UV excision repair protein RAD23 (RAD23B), Sus scrofa

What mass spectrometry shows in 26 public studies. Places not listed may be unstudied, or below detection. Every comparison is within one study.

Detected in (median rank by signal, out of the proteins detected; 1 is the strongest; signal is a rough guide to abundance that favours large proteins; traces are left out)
* skeletal muscle | #120 of 780 (1 study)
* longissimus dorsi muscle | #340 of 5100 (1 study)
* pancreatic ductal organoids | #460 of 8300 (1 study)
* lung | #350 of 4600 (1 study)
* fermented sausage (Sus scrofa with Lactococcus lactis) | #260 of 1900 (1 study)
* distal colon | #400 of 3200 (1 study)
* ileum | #420 of 3300 (1 study)
* liver | #630 of 5600 (1 study)
* left atrium | #810 of 5200 (1 study)
* left ventricle | #840 of 5000 (1 study)
* airway leukocytes | #600 of 2400 (1 study)
* right ventricle | #880 of 5000 (1 study)
* lung lower lobe | #700 of 3200 (1 study)
* skeletal muscle | #550 of 1900 (2 studies, 420 to 690)
* lung | #880 of 4200 (2 studies, 470 to 1300)
* right atrium | #990 of 5200 (1 study)
* lung upper lobe | #770 of 2900 (1 study)
* heart left ventricle | #750 of 2400 (2 studies, 570 to 930)
* pancreas | #1300 of 6500 (2 studies, 530 to 2100)
* jejunum (Sus scrofa domesticus with Porcine epidemic diarrhea virus) | #590 of 1300 (1 study)
* jejunum | #630 of 1300 (1 study)
* peripheral blood mononuclear cells | #960 of 2800 (1 study)
* caudate nucleus | #1300 of 5100 (1 study)
* granulosa cells | #1300 of 4300 (1 study)
* vocal fold | #900 of 1600 (1 study)
* stomach pylorus | #1300 of 3000 (1 study)
* heart | #1200 of 2400 (1 study)
* proximal colon | #1500 of 3500 (1 study)
* cerebral cortex | #1900 of 4600 (1 study)
* cecum | #1900 of 3500 (1 study)
* endometrium | #2300 of 5100 (1 study)
* anterior pituitary cells | #3200 of 6400 (1 study)

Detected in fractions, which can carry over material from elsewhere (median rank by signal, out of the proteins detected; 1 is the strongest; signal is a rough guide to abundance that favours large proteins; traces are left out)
* heart, extracellular matrix | #110 of 530 (1 study)
* liver, cytosol | #250 of 1300 (1 study)

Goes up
* antioxidant supplementation vs none, both on mycotoxin-contaminated diet [cytosolic fraction of kidney from weaned piglets]: 1.6-fold (n=4)